# Tbc1d8b TBC1 domain family member 8B, Rattus norvegicus

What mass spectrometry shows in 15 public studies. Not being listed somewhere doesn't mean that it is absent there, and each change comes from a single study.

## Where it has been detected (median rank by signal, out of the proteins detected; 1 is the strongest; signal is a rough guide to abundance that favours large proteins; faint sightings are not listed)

- INS-1E cells; rank 1300 of 10000 (1 study)
- neurointermediate lobe of pituitary; rank 1700 of 7000 (1 study)
- PC12 cells; rank 1500 of 3900 (1 study)
- hippocampus; rank 2400 of 7700 (2 studies, 2300 to 2600)
- astrocytes; rank 2100 of 3700 (1 study)
- prostate; rank 2200 of 3900 (1 study)
- submandibular gland; rank 2800 of 4700 (1 study)
- liver; rank 3000 of 5200 (2 studies, 1400 to 4500)
- frontal cortex; rank 3800 of 6700 (1 study)
- NR8383 cells; rank 3800 of 6000 (1 study)
- kidney; rank 4600 of 7600 (2 studies, 4300 to 4900)
- bone marrow mesenchymal stromal cells; rank 5000 of 7300 (1 study)

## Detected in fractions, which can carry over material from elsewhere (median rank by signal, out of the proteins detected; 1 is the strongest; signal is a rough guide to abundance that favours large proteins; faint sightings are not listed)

- INS-1E cells, cytoplasm; rank 830 of 6800 (1 study)

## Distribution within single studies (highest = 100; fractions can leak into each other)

- fractions of INS-1E cells: cytoplasm 100, whole 43, nucleus 6, membranes 5

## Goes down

- 7-day myotubes vs undifferentiated myoblasts, in membrane-enriched fraction of rat L6 myoblast cell line differentiated into myotubes: 1.5-fold (n=3)

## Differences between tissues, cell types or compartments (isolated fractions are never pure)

- cytoplasm vs total lysate, in Rattus norvegicus INS-1E cells: 1.7-fold higher (n=3)
- membrane fraction vs total lysate, in Rattus norvegicus INS-1E cells: 11-fold lower (n=3)
- nucleus vs total lysate, in Rattus norvegicus INS-1E cells: 7.8-fold lower (n=3)